Zea mays LOC100381923 (Leucine aminopeptidase 2 chloroplastic)

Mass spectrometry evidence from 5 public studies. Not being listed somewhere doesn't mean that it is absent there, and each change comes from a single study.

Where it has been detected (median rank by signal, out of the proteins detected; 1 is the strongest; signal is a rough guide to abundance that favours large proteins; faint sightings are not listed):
- root  no. 90 of 2200 (3 studies, 90 to 120)
- root (Zea mays with Herbaspirillum seropedicae)  no. 81 of 1000 (1 study)
- leaf  no. 260 of 1500 (2 studies, 130 to 380)

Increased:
- leaves of popcorn inbred line P2 (high nitrogen use efficiency) at V6 stage; low nitrogen (10% N) vs high nitrogen (100% N): 1.8× (n=3)